**BP1613 (Probable LysR-family transcriptional regulator) in Bordetella pertussis**

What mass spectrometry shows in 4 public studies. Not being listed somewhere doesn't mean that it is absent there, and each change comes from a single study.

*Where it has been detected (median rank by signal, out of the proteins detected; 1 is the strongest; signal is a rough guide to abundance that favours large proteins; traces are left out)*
- cultured cells  #550 of 1500 (4 studies, 500 to 620)

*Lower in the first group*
- iron-depleted vs iron-replete medium, wild type, in Bordetella pertussis Tohama I cultured in Steiner-Scholte medium: 2.2× (n=4)
- iron-depleted vs iron-replete medium, hfq mutant, in Bordetella pertussis Tohama I cultured in Steiner-Scholte medium: 2.6× (n=4)